== Phosphatidylinositol 5-phosphate 4-kinase type-2 alpha (pip4k2ab), Danio rerio [A0A8M2BAK4] ==

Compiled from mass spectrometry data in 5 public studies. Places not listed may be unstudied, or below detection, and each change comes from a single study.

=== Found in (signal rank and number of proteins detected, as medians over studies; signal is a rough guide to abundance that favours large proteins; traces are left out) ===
tectum and habenula  rank 390 of 720 (1 study)
telencephalon  rank 410 of 700 (1 study)
larva  rank 2200 of 6000 (1 study)
sperm  rank 3100 of 4700 (1 study)
PAC2 cells  rank 4100 of 6400 (1 study)
embryo  rank 4800 of 7700 (1 study)